aldoa (Fructose-bisphosphate aldolase), Xenopus tropicalis

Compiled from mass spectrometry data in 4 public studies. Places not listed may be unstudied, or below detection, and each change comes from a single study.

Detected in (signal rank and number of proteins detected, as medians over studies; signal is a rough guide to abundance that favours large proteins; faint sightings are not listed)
- toe tip; #80 of 2300 (1 study)
- embryo; #97 of 1900 (1 study)
- toe tip with claw; #110 of 2100 (1 study)
- back skin; #170 of 2100 (1 study)
- stratum corneum; #64 of 290 (1 study)

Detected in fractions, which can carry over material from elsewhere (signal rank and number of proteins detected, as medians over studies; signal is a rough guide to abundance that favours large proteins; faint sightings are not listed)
- skin, stratum corneum; #130 of 1200 (1 study)